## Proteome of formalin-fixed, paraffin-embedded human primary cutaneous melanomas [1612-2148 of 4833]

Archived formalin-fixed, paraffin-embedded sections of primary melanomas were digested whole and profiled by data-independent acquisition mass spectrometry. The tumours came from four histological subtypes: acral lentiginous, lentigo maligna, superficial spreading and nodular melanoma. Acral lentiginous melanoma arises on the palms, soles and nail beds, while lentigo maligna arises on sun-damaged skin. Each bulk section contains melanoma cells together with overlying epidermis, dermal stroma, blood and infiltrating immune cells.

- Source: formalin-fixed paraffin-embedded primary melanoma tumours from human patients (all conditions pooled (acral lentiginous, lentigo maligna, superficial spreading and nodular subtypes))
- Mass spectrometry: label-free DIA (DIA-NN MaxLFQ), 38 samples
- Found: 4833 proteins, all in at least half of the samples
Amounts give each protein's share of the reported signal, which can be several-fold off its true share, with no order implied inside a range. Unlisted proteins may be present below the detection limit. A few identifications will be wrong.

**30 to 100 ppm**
Gene,Description
A2ML1,Alpha-2-macroglobulin-like protein 1
AAMDC,Mth938 domain-containing protein
ABCB10,"ATP-binding cassette sub-family B member 10, mitochondrial"
ABCE1,ATP-binding cassette sub-family E member 1
ABI1,Abl interactor 1
ABI3BP,Target of Nesh-SH3
ACAA1,"3-ketoacyl-CoA thiolase, peroxisomal"
ACAD8,"Isobutyryl-CoA dehydrogenase, mitochondrial"
ACADS,"Short-chain specific acyl-CoA dehydrogenase, mitochondrial"
ACAT2,"Acetyl-CoA acetyltransferase, cytosolic"
ACBD3,Golgi resident protein GCP60
ACOT9,"Acyl-coenzyme A thioesterase 9, mitochondrial"
ACP2,Lysosomal acid phosphatase
ACSL3,Fatty acid CoA ligase Acsl3
ACTL6A,Actin-like protein 6A
ACY1,Aminoacylase-1
ADAR,Double-stranded RNA-specific adenosine deaminase
ADD3,Gamma-adducin
ADPRS,ADP-ribosylhydrolase ARH3
ADSL,Adenylosuccinate lyase
ADSS2,Adenylosuccinate synthetase isozyme 2
AFG3L2,Mitochondrial inner membrane m-AAA protease component AFG3L2
AGPAT1,1-acyl-sn-glycerol-3-phosphate acyltransferase alpha
AGT,Angiotensinogen
AIDA,"Axin interactor, dorsalization-associated protein"
AIMP1,Aminoacyl tRNA synthase complex-interacting multifunctional protein 1
AKR1C2,Aldo-keto reductase family 1 member C2
ALDH18A1,Delta-1-pyrroline-5-carboxylate synthase
ALDH4A1,"Delta-1-pyrroline-5-carboxylate dehydrogenase, mitochondrial"
ALDH6A1,"Methylmalonate-semialdehyde/malonate-semialdehyde dehydrogenase [acylating], mitochondrial"
ALOX12B,"Arachidonate 12-lipoxygenase, 12R-type"
AMDHD2,N-acetylglucosamine-6-phosphate deacetylase
ANK1,Ankyrin-1
AP2B1,AP-2 complex subunit beta
AP3B1,AP-3 complex subunit beta-1
APOL1,Apolipoprotein L1
APOM,Apolipoprotein M
ARF6,ADP-ribosylation factor 6
ARGLU1,Arginine and glutamate-rich protein 1
ARL3,ADP-ribosylation factor-like protein 3
ARPC1A,Actin-related protein 2/3 complex subunit 1A
ARPIN,Arpin
ASPRV1,Retroviral-like aspartic protease 1
ATAD3B,ATPase family AAA domain-containing protein 3B
ATL3,Atlastin-3
ATP6V0A1,V-type proton ATPase 116 kDa subunit a 1
ATP6V1C1,V-type proton ATPase subunit C 1
BAG6,Large proline-rich protein BAG6
BASP1,Brain acid soluble protein 1
BAX,Apoptosis regulator BAX
BLOC1S3,Biogenesis of lysosome-related organelles complex 1 subunit 3
BPGM,Bisphosphoglycerate mutase
BPNT1,"3'(2'),5'-bisphosphate nucleotidase 1"
BRI3BP,BRI3-binding protein
BRK1,Protein BRICK1
BST1,ADP-ribosyl cyclase/cyclic ADP-ribose hydrolase 2
BZW2,eIF5-mimic protein 1
C11orf54,Ester hydrolase C11orf54
C11orf68,UPF0696 protein C11orf68
C1QBP,"Complement component 1 Q subcomponent-binding protein, mitochondrial"
C1R,Complement C1r subcomponent
C1S,Complement C1s subcomponent
C7,Complement component C7
C8A,Complement component C8 alpha chain
CA3,Carbonic anhydrase 3
CAD,Multifunctional protein CAD
CAPRIN1,Caprin-1
CASP3,Caspase-3
CAVIN2,Caveolae-associated protein 2
CCAR1,Cell division cycle and apoptosis regulator protein 1
CCDC47,PAT complex subunit CCDC47
CCDC6,Coiled-coil domain-containing protein 6
CD63,CD63 antigen
CD68,Macrosialin
CDIPT,CDP-diacylglycerol--inositol 3-phosphatidyltransferase
CDK9,Cyclin-dependent kinase 9
CEACAM8,Cell adhesion molecule CEACAM8
CFAP20,Cilia- and flagella-associated protein 20
CFL2,Cofilin-2
CHD4,Chromodomain-helicase-DNA-binding protein 4
CHMP1A,Charged multivesicular body protein 1a
CHMP1B,Charged multivesicular body protein 1b
CHMP6,Charged multivesicular body protein 6
CHP1,Calcineurin B homologous protein 1
CISD1,CDGSH iron-sulfur domain-containing protein 1
CKM,Creatine kinase M-type
CLNS1A,Methylosome subunit pICln
CLPTM1,Putative lipid scramblase CLPTM1
CMAS,N-acylneuraminate cytidylyltransferase
CNFN,Cornifelin
CNN3,Calponin-3
CNRIP1,CB1 cannabinoid receptor-interacting protein 1
COA3,"Cytochrome c oxidase assembly factor 3 homolog, mitochondrial"
COL7A1,Collagen alpha-1(VII) chain
COLGALT1,Procollagen galactosyltransferase 1
COPS3,COP9 signalosome complex subunit 3
COPS6,COP9 signalosome complex subunit 6
COPS8,COP9 signalosome complex subunit 8
CORO7,Coronin-7
CPA4,Carboxypeptidase A4
CPQ,Carboxypeptidase Q
CPSF7,Cleavage and polyadenylation specificity factor subunit 7
CRTAP,Cartilage-associated protein
CRYL1,Lambda-crystallin homolog
CSK,Tyrosine-protein kinase CSK
CSNK2B,Casein kinase II subunit beta
CSTF2,Cleavage stimulation factor subunit 2
CSTF2T,Cleavage stimulation factor subunit 2 tau variant
CTNND1,Catenin delta-1
CTSV,Cathepsin L2
CUL3,Cullin-3
CUL4B,Cullin-4B
CWC15,Spliceosome-associated protein CWC15 homolog
CYP27A1,"Sterol 26-hydroxylase, mitochondrial"
DAPL1,Death-associated protein-like 1
DCLK1,Serine/threonine-protein kinase DCLK1
DCTN4,Dynactin subunit 4
DDX19A,ATP-dependent RNA helicase DDX19A
DDX23,Probable ATP-dependent RNA helicase DDX23
DDX42,ATP-dependent RNA helicase DDX42
DDX46,Probable ATP-dependent RNA helicase DDX46
DENR,Density-regulated protein
DHRS4,Dehydrogenase/reductase SDR family member 4
DNAJB11,DnaJ homolog subfamily B member 11
DNM1L,Dynamin-1-like protein
DPM1,Dolichol-phosphate mannosyltransferase subunit 1
DPM3,Dolichol-phosphate mannosyltransferase subunit 3
DR1,Protein Dr1
DUSP23,Dual specificity protein phosphatase 23
DUT,"Deoxyuridine 5'-triphosphate nucleotidohydrolase, mitochondrial"
DYNC1LI1,Cytoplasmic dynein 1 light intermediate chain 1
DYNLL2,"Dynein light chain 2, cytoplasmic"
ECM1,Extracellular matrix protein 1
EIF3H,Eukaryotic translation initiation factor 3 subunit H
EIF3L,Eukaryotic translation initiation factor 3 subunit L
ELOC,Elongin-C
EMC1,ER membrane protein complex subunit 1
EMC2,ER membrane protein complex subunit 2
EMC8,ER membrane protein complex subunit 8
EML4,Echinoderm microtubule-associated protein-like 4
ENDOD1,Endonuclease domain-containing 1 protein
ENSA,Alpha-endosulfine
EPB41L2,Band 4.1-like protein 2
EPB42,Protein 4.2
EPS8L2,Epidermal growth factor receptor kinase substrate 8-like protein 2
ERGIC1,Endoplasmic reticulum-Golgi intermediate compartment protein 1
ERO1A,ERO1-like protein alpha
ESYT2,Extended synaptotagmin-2
EXOSC3,Exosome complex component RRP40
EXOSC4,Exosome complex component RRP41
EXOSC6,Exosome complex component MTR3
F12,Coagulation factor XII
FAM120A,Constitutive coactivator of PPAR-gamma-like protein 1
FAM136A,Protein FAM136A
FARSA,Phenylalanine--tRNA ligase alpha subunit
FARSB,Phenylalanine--tRNA ligase beta subunit
FDXR,"NADPH:adrenodoxin oxidoreductase, mitochondrial"
FEN1,Flap endonuclease 1
FKBP11,Peptidyl-prolyl cis-trans isomerase FKBP11
FKBP4,Peptidyl-prolyl cis-trans isomerase FKBP4
FLNC,Filamin-C
FLOT1,Flotillin-1
FLYWCH2,FLYWCH family member 2
FOXK1,Forkhead box protein K1
G3BP2,Ras GTPase-activating protein-binding protein 2
GAR1,H/ACA ribonucleoprotein complex subunit 1
GBA1,Lysosomal acid glucosylceramidase
GBE1,"1,4-alpha-glucan-branching enzyme"
GBP1,Guanylate-binding protein 1
GCDH,"Glutaryl-CoA dehydrogenase, mitochondrial"
GCN1,Stalled ribosome sensor GCN1
GFPT1,Glutamine--fructose-6-phosphate aminotransferase [isomerizing] 1
GFPT2,Glutamine--fructose-6-phosphate aminotransferase [isomerizing] 2
GGH,Gamma-glutamyl hydrolase
GGT5,Glutathione hydrolase 5 proenzyme
GLG1,Golgi apparatus protein 1
GLRX3,Glutaredoxin-3
GLUL,Glutamine synthetase
GMDS,"GDP-mannose 4,6 dehydratase"
GMFB,Glia maturation factor beta
GMPPA,Mannose-1-phosphate guanylyltransferase regulatory subunit alpha
GMPR2,GMP reductase 2
GNA11,Guanine nucleotide-binding protein subunit alpha-11
GNA13,Guanine nucleotide-binding protein subunit alpha-13
GNAI1,Guanine nucleotide-binding protein G(i) subunit alpha-1
GNG5,Guanine nucleotide-binding protein G(I)/G(S)/G(O) subunit gamma-5
GNL1,Guanine nucleotide-binding protein-like 1
GOLGA3,Golgin subfamily A member 3
GPD2,"Glycerol-3-phosphate dehydrogenase, mitochondrial"
GPS1,COP9 signalosome complex subunit 1
GSPT1,Eukaryotic peptide chain release factor GTP-binding subunit ERF3A
GSTM5,Glutathione S-transferase Mu 5
GTF2A2,Transcription initiation factor IIA subunit 2
GUK1,Guanylate kinase
HACD3,Very-long-chain (3R)-3-hydroxyacyl-CoA dehydratase 3
HAGH,"Hydroxyacylglutathione hydrolase, mitochondrial"
HDGFL2,Hepatoma-derived growth factor-related protein 2
HDGFL3,Hepatoma-derived growth factor-related protein 3
HIGD1A,"HIG1 domain family member 1A, mitochondrial"
HINT2,Adenosine 5'-monophosphoramidase HINT2
HK2,Hexokinase-2
HLA-DRB1,"HLA class II histocompatibility antigen, DRB1 beta chain"
HMGCL,"Hydroxymethylglutaryl-CoA lyase, mitochondrial"
HMOX1,Heme oxygenase 1
HPRT1,Hypoxanthine-guanine phosphoribosyltransferase
HS1BP3,HCLS1-binding protein 3
HSDL2,Hydroxysteroid dehydrogenase-like protein 2
HUWE1,E3 ubiquitin-protein ligase HUWE1
HVCN1,Voltage-gated hydrogen channel 1
IARS2,"Isoleucine--tRNA ligase, mitochondrial"
ICAM1,Intercellular adhesion molecule 1
IDH3B,"Isocitrate dehydrogenase [NAD] subunit beta, mitochondrial"
IFI16,Gamma-interferon-inducible protein 16
IFI30,Gamma-interferon-inducible lysosomal thiol reductase
IGF2R,Cation-independent mannose-6-phosphate receptor
IGFBP7,Insulin-like growth factor-binding protein 7
IGHV3-49,Immunoglobulin heavy variable 3-49
IGHV4-28,Immunoglobulin heavy variable 4-28
IGKV1-17,Immunoglobulin kappa variable 1-17
IGLV3-25,Immunoglobulin lambda variable 3-25
IGLV8-61,Immunoglobulin lambda variable 8-61
IL16,Pro-interleukin-16
IL18,Interleukin-18
ILK,Scaffold protein ILK
ILVBL,2-hydroxyacyl-CoA lyase 2
IMPA2,Inositol monophosphatase 2
IPO4,Importin-4
IPO5,Importin-5
IPO7,Importin-7
IST1,IST1 homolog
ISYNA1,Inositol-3-phosphate synthase 1
ITGA5,Integrin alpha-5
ITGA6,Integrin alpha-6
ITGAM,Integrin alpha-M
ITGAX,Integrin alpha-X
IVD,"Isovaleryl-CoA dehydrogenase, mitochondrial"
KIF5B,Kinesin-1 heavy chain
KLKB1,Plasma kallikrein
KPNA6,Importin subunit alpha-7
KRT71,"Keratin, type II cytoskeletal 71"
KYAT3,Kynurenine--oxoglutarate transaminase 3
LAGE3,EKC/KEOPS complex subunit LAGE3
LAMA5,Laminin subunit alpha-5
LAMTOR3,Ragulator complex protein LAMTOR3
LARP1,La-related protein 1
LAS1L,Ribosomal biogenesis protein LAS1L
LBR,Delta(14)-sterol reductase LBR
LEMD2,LEM domain-containing protein 2
LGALS9,Galectin-9
LHPP,Phospholysine phosphohistidine inorganic pyrophosphate phosphatase
LIMA1,LIM domain and actin-binding protein 1
LIN7C,Protein lin-7 homolog C
LIPE,Hormone-sensitive lipase
LMF2,Lipase maturation factor 2
LNPK,Endoplasmic reticulum junction formation protein lunapark
LORICRIN,Loricrin
LPCAT2,Lysophosphatidylcholine acyltransferase 2
LPP,Lipoma-preferred partner
LRG1,Leucine-rich alpha-2-glycoprotein
LRPAP1,Alpha-2-macroglobulin receptor-associated protein
LSM14A,Protein LSM14 homolog A
LSP1,Lymphocyte-specific protein 1
LSS,Lanosterol synthase
LXN,Latexin
LY6G6C,Lymphocyte antigen 6 complex locus protein G6c
LYPLA2,Acyl-protein thioesterase 2
MAN2B1,Lysosomal alpha-mannosidase
MANF,Mesencephalic astrocyte-derived neurotrophic factor
MAOB,Amine oxidase [flavin-containing] B
MAP1B,Microtubule-associated protein 1B
MAP2K2,Dual specificity mitogen-activated protein kinase kinase 2
MARS1,"Methionine--tRNA ligase, cytoplasmic"
MAVS,Mitochondrial antiviral-signaling protein
MBD2,Methyl-CpG-binding domain protein 2
MBP,Myelin basic protein
MCM3,DNA replication licensing factor MCM3
ME2,"NAD-dependent malic enzyme, mitochondrial"
MECP2,Methyl-CpG-binding protein 2
MFGE8,Lactadherin
MGST3,"Glutathione S-transferase 3, mitochondrial"
MICAL1,[F-actin]-monooxygenase MICAL1
MMP14,Matrix metalloproteinase-14
MMP9,Matrix metalloproteinase-9
MNDA,Myeloid cell nuclear differentiation antigen
MOB1B,MOB kinase activator 1B
MPDU1,Mannose-P-dolichol utilization defect 1 protein
MRC2,C-type mannose receptor 2
MRPL11,Large ribosomal subunit protein uL11m
MRPL17,Large ribosomal subunit protein bL17m
MRPL19,Large ribosomal subunit protein bL19m
MRPL23,Large ribosomal subunit protein uL23m
MRPL27,Large ribosomal subunit protein bL27m
MRPL38,Large ribosomal subunit protein mL38
MRPL4,Large ribosomal subunit protein uL4m
MRPL43,Large ribosomal subunit protein mL43
MRPS12,Small ribosomal subunit protein uS12m
MRPS16,Small ribosomal subunit protein bS16m
MRPS23,Small ribosomal subunit protein mS23
MRPS34,Small ribosomal subunit protein mS34
MRRF,"Ribosome-recycling factor, mitochondrial"
MSTO1,Protein misato homolog 1
MTA2,Metastasis-associated protein MTA2
MTAP,S-methyl-5'-thioadenosine phosphorylase
MYL3,Myosin light chain 3
MYLK,"Myosin light chain kinase, smooth muscle"
MYO1D,Unconventional myosin-Id
MYO1G,Unconventional myosin-Ig
NAE1,NEDD8-activating enzyme E1 regulatory subunit
NCBP2,Nuclear cap-binding protein subunit 2
NDUFA10,"NADH dehydrogenase [ubiquinone] 1 alpha subcomplex subunit 10, mitochondrial"
NDUFA12,NADH dehydrogenase [ubiquinone] 1 alpha subcomplex subunit 12
NDUFA5,NADH dehydrogenase [ubiquinone] 1 alpha subcomplex subunit 5
NDUFA9,"NADH dehydrogenase [ubiquinone] 1 alpha subcomplex subunit 9, mitochondrial"
NDUFB7,NADH dehydrogenase [ubiquinone] 1 beta subcomplex subunit 7
NDUFS8,"NADH dehydrogenase [ubiquinone] iron-sulfur protein 8, mitochondrial"
NECAP2,Adaptin ear-binding coat-associated protein 2
NELFA,Negative elongation factor A
NFIX,Nuclear factor 1 X-type
NIBAN1,Protein Niban 1
NID2,Nidogen-2
NIPSNAP1,Protein NipSnap homolog 1
NIPSNAP3A,Protein NipSnap homolog 3A
NMT1,Glycylpeptide N-tetradecanoyltransferase 1
NMT2,Glycylpeptide N-tetradecanoyltransferase 2
NOMO1,BOS complex subunit NOMO1
NSDHL,"Sterol-4-alpha-carboxylate 3-dehydrogenase, decarboxylating"
NT5C,"5'(3')-deoxyribonucleotidase, cytosolic type"
NTPCR,Cancer-related nucleoside-triphosphatase
NUDC,Nuclear migration protein nudC
NUDT16,U8 snoRNA-decapping enzyme
NUP133,Nuclear pore complex protein Nup133
NUP210,Nuclear pore membrane glycoprotein 210
NUP35,Nucleoporin NUP35
NUP93,Nuclear pore complex protein Nup93
OAT,"Ornithine aminotransferase, mitochondrial"
OCIAD1,OCIA domain-containing protein 1
OGA,Protein O-GlcNAcase
OLFML1,Olfactomedin-like protein 1
OSTC,Oligosaccharyltransferase complex subunit OSTC
OVCA2,Esterase OVCA2
OXCT1,"Succinyl-CoA:3-ketoacid coenzyme A transferase 1, mitochondrial"
P3H1,Prolyl 3-hydroxylase 1
PABPC4,Polyadenylate-binding protein 4
PAK2,Serine/threonine-protein kinase PAK 2
PALLD,Palladin
PAPSS1,Bifunctional 3'-phosphoadenosine 5'-phosphosulfate synthase 1
PCK2,"Phosphoenolpyruvate carboxykinase [GTP], mitochondrial"
PEF1,Peflin
PELP1,"Proline-, glutamic acid- and leucine-rich protein 1"
PFKP,"ATP-dependent 6-phosphofructokinase, platelet type"
PGM3,Phosphoacetylglucosamine mutase
PICALM,Phosphatidylinositol-binding clathrin assembly protein
PITPNA,Phosphatidylinositol transfer protein alpha isoform
PLEK,Pleckstrin
PLEKHA5,Pleckstrin homology domain-containing family A member 5
PLEKHO2,Pleckstrin homology domain-containing family O member 2
PLIN2,Perilipin-2
PLOD3,Multifunctional procollagen lysine hydroxylase and glycosyltransferase LH3
PMPCB,Mitochondrial-processing peptidase subunit beta
PNN,Pinin
PNPO,Pyridoxine-5'-phosphate oxidase
POLDIP3,Polymerase delta-interacting protein 3
POLR2H,"DNA-directed RNA polymerases I, II, and III subunit RPABC3"
PON1,Serum paraoxonase/arylesterase 1
PPIF,"Peptidyl-prolyl cis-trans isomerase F, mitochondrial"
PPIL1,Peptidyl-prolyl cis-trans isomerase-like 1
PPIL3,Peptidyl-prolyl cis-trans isomerase-like 3
PPL,Periplakin
PPME1,Protein phosphatase methylesterase 1
PPP1R12A,Protein phosphatase 1 regulatory subunit 12A
PPP1R14B,Protein phosphatase 1 regulatory subunit 14B
PPP2R2A,Serine/threonine-protein phosphatase 2A 55 kDa regulatory subunit B alpha isoform
PQBP1,Polyglutamine-binding protein 1
PRCP,Lysosomal Pro-X carboxypeptidase
PRKAA1,5'-AMP-activated protein kinase catalytic subunit alpha-1
PRKAR1B,cAMP-dependent protein kinase type I-beta regulatory subunit
PRKAR2B,cAMP-dependent protein kinase type II-beta regulatory subunit
PRKRA,Interferon-inducible double-stranded RNA-dependent protein kinase activator A
PRMT5,Protein arginine N-methyltransferase 5
PRNP,Major prion protein
PRP4K,Serine/threonine-protein kinase PRP4 homolog
PRPF31,U4/U6 small nuclear ribonucleoprotein Prp31
PRPF6,Pre-mRNA-processing factor 6
PSAT1,Phosphoserine aminotransferase
PSMD12,26S proteasome non-ATPase regulatory subunit 12
PSMD6,26S proteasome non-ATPase regulatory subunit 6
PSMD7,26S proteasome non-ATPase regulatory subunit 7
PSMF1,Proteasome inhibitor PI31 subunit
PSPH,Phosphoserine phosphatase
PTGDS,Prostaglandin-H2 D-isomerase
PTGFRN,Prostaglandin F2 receptor negative regulator
PTGIS,Prostacyclin synthase
PTK7,Inactive tyrosine-protein kinase 7
PTPN11,Tyrosine-protein phosphatase non-receptor type 11
PYGM,"Glycogen phosphorylase, muscle form"
QPCT,Glutaminyl-peptide cyclotransferase
QTRT1,Queuine tRNA-ribosyltransferase catalytic subunit 1
RAB22A,Ras-related protein Rab-22A
RAB27A,Ras-related protein Rab-27A
RAB4A,Ras-related protein Rab-4A
RAB8A,Ras-related protein Rab-8A
RABIF,Guanine nucleotide exchange factor MSS4
RAD23A,UV excision repair protein RAD23 homolog A
RAD50,DNA repair protein RAD50
RALB,Ras-related protein Ral-B
RANGAP1,Ran GTPase-activating protein 1
RAP2B,Ras-related protein Rap-2b
RBM4B,RNA-binding protein 4B
RDH11,Retinol dehydrogenase 11
RELA,Transcription factor p65
RER1,Protein RER1
RHEB,GTP-binding protein Rheb
RMDN3,Regulator of microtubule dynamics protein 3
RNASE2,Non-secretory ribonuclease
RP2,Protein XRP2
RRAGA,Ras-related GTP-binding protein A
RTCA,RNA 3'-terminal phosphate cyclase
RTRAF,"RNA transcription, translation and transport factor protein"
S100A2,Protein S100-A2
SACM1L,Phosphatidylinositol-3-phosphatase SAC1
SAE1,SUMO-activating enzyme subunit 1
SAFB2,Scaffold attachment factor B2
SAMM50,Sorting and assembly machinery component 50 homolog
SART1,U4/U6.U5 tri-snRNP-associated protein 1
SART3,"Spliceosome associated factor 3, U4/U6 recycling protein"
SCAMP3,Secretory carrier-associated membrane protein 3
SCRN1,Secernin-1
SDCBP,Syntenin-1
SEC24C,Protein transport protein Sec24C
SELENOF,Selenoprotein F
SERPINA12,Serpin A12
SERPINA4,Kallistatin
SERPINB8,Serpin B8
SF3A3,Splicing factor 3A subunit 3
SFXN1,Sideroflexin-1
SH3GL1,Endophilin-A2
SH3GLB1,Endophilin-B1
SHMT1,"Serine hydroxymethyltransferase, cytosolic"
SLC25A13,"Electrogenic aspartate/glutamate antiporter SLC25A13, mitochondrial"
SLPI,Antileukoproteinase
SMAP2,Stromal membrane-associated protein 2
SMARCA5,SWI/SNF-related matrix-associated actin-dependent regulator of chromatin subfamily A member 5
SMARCB1,SWI/SNF-related matrix-associated actin-dependent regulator of chromatin subfamily B member 1
SMARCC1,SWI/SNF complex subunit SMARCC1
SMC1A,Structural maintenance of chromosomes protein 1A
SMNDC1,Survival of motor neuron-related-splicing factor 30
SMU1,WD40 repeat-containing protein SMU1
SNAP23,Synaptosomal-associated protein 23
SNAPIN,SNARE-associated protein Snapin
SNRPB2,U2 small nuclear ribonucleoprotein B''
SNRPC,U1 small nuclear ribonucleoprotein C
SNTB2,Beta-2-syntrophin
SNX1,Sorting nexin-1
SNX5,Sorting nexin-5
SNX6,Sorting nexin-6
SON,Protein SON
SORBS3,Vinexin
SPINK5,Serine protease inhibitor Kazal-type 5
SPN,Leukosialin
SPR,Sepiapterin reductase
SPTA1,"Spectrin alpha chain, erythrocytic 1"
SPTB,"Spectrin beta chain, erythrocytic"
SRPX,Sushi repeat-containing protein SRPX
SRRM1,Serine/arginine repetitive matrix protein 1
SRSF11,Serine/arginine-rich splicing factor 11
SRSF12,Serine/arginine-rich splicing factor 12
SSRP1,FACT complex subunit SSRP1
STAT3,Signal transducer and activator of transcription 3
STRAP,Serine-threonine kinase receptor-associated protein
STRBP,Spermatid perinuclear RNA-binding protein
STUB1,E3 ubiquitin-protein ligase CHIP
STX4,Syntaxin-4
STXBP1,Syntaxin-binding protein 1
SUCLG2,"Succinate--CoA ligase [GDP-forming] subunit beta, mitochondrial"
SUMO2,Small ubiquitin-related modifier 2
SUN2,SUN domain-containing protein 2
SUPT16H,FACT complex subunit SPT16
SUPT4H1,Transcription elongation factor SPT4
SURF4,Surfeit locus protein 4
SYNGR1,Synaptogyrin-1
SYNM,Synemin
TBC1D10A,TBC1 domain family member 10A
TCEA1,Transcription elongation factor A protein 1
TCERG1,Transcription elongation regulator 1
TECR,Very-long-chain enoyl-CoA reductase
TGM1,Protein-glutamine gamma-glutamyltransferase K
TGM2,Protein-glutamine gamma-glutamyltransferase 2
THEM6,Protein THEM6
TIA1,Cytotoxic granule associated RNA binding protein TIA1
TKFC,Triokinase/FMN cyclase
TM7SF2,Delta(14)-sterol reductase TM7SF2
TMED2,Transmembrane emp24 domain-containing protein 2
TMED4,Transmembrane emp24 domain-containing protein 4
TMEM11,"Transmembrane protein 11, mitochondrial"
TMEM97,Sigma intracellular receptor 2
TMX4,Thioredoxin-related transmembrane protein 4
TNKS1BP1,182 kDa tankyrase-1-binding protein
TNPO1,Transportin-1
TNS1,Tensin-1
TNXB,Tenascin-X
TOMM22,Mitochondrial import receptor subunit TOM22 homolog
TOMM70,Mitochondrial import receptor subunit TOM70
TOP1,DNA topoisomerase 1
TPR,Nucleoprotein TPR
TRAPPC1,Trafficking protein particle complex subunit 1
TRIM25,E3 ubiquitin/ISG15 ligase TRIM25
TRMT112,Multifunctional methyltransferase subunit TRM112-like protein
TSNAX,Translin-associated protein X
TSTD1,Thiosulfate:glutathione sulfurtransferase
TTLL12,Tubulin--tyrosine ligase-like protein 12
TUBB2B,Tubulin beta-2B chain
TUBG1,Tubulin gamma-1 chain
TXNDC12,Thioredoxin domain-containing protein 12
TXNRD1,"Thioredoxin reductase 1, cytoplasmic"
TYRP1,"5,6-dihydroxyindole-2-carboxylic acid oxidase"
UBA3,NEDD8-activating enzyme E1 catalytic subunit
UBE2L6,Ubiquitin/ISG15-conjugating enzyme E2 L6
UBL5,Ubiquitin-like protein 5
UCHL1,Ubiquitin carboxyl-terminal hydrolase isozyme L1
UCHL3,Ubiquitin carboxyl-terminal hydrolase isozyme L3
UFC1,Ubiquitin-fold modifier-conjugating enzyme 1
UFL1,E3 UFM1-protein ligase 1
UGGT1,UDP-glucose:glycoprotein glucosyltransferase 1
UMPS,Uridine 5'-monophosphate synthase
UPF1,Regulator of nonsense transcripts 1
USP15,Ubiquitin carboxyl-terminal hydrolase 15
USP39,Ubiquitin carboxyl-terminal hydrolase 39
USP7,Ubiquitin carboxyl-terminal hydrolase 7
VAMP5,Vesicle-associated membrane protein 5
VAMP8,Vesicle-associated membrane protein 8
VPS25,Vacuolar protein-sorting-associated protein 25
VPS36,Vacuolar protein-sorting-associated protein 36
VPS4A,Vacuolar protein sorting-associated protein 4A
WBP11,WW domain-binding protein 11
WIPF1,WAS/WASL-interacting protein family member 1
YARS1,"Tyrosine--tRNA ligase, cytoplasmic"
YTHDF3,YTH domain-containing family protein 3